**HexCer 40:0;O2**

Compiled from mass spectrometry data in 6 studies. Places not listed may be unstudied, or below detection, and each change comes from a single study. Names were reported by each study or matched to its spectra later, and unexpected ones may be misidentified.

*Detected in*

* tongue (Homo sapiens)	1 study
* HCT116 cells (Homo sapiens)	1 study
* MIA PaCa-2 cells (Homo sapiens)	1 study
* RCC4 cells (Homo sapiens)	1 study
* brain (Mus musculus)	1 study
* brown adipose tissue (Mus musculus)	1 study
* ear skin (Mus musculus)	1 study
* eye (Mus musculus)	1 study
* skeletal muscle (Mus musculus)	1 study

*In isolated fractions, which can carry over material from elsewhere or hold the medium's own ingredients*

* skeletal muscle, mitochondria (Mus musculus)	1 study

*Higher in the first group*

* human HCT 116 colon carcinoma cells; outer layer of 3D spheroid vs 2D monolayer: 5.1-fold (n=4)